Zwilling (zwi) in Danio rerio [B9UZF4]

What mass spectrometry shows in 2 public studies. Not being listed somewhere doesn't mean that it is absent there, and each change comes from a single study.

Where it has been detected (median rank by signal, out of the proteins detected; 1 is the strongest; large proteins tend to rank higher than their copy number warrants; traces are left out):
* medulla oblongata  #200 of 580 (1 study)
* tectum and habenula  #250 of 720 (1 study)

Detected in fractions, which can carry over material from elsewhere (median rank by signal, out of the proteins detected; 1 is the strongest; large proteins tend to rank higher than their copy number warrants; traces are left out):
* brain, myelin  #34 of 480 (1 study)